Ribonuclease (PF3D7_0623900) in Plasmodium falciparum

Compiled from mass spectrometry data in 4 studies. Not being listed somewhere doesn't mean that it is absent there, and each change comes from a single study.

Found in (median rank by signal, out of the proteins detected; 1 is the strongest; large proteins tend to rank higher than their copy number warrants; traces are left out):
stage V gametocytes  no. 920 of 2300 (1 study)
asexual blood stage (Plasmodium falciparum with Homo sapiens)  no. 2100 of 5900 (1 study)
cultured cells  no. 2300 of 3800 (2 studies, 2200 to 2400)

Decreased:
Plasmodium falciparum IGP2 gametocytes in cultured human red blood cells; DPL deletion vs wild type, day 6: 3× (n=4)
Plasmodium falciparum IGP2 gametocytes in cultured human red blood cells; DPL deletion vs wild type, day 9: 3.7× (n=4)
Plasmodium falciparum IGP2 gametocytes in cultured human red blood cells; DPL deletion vs wild type, day 12: 10× (n=4)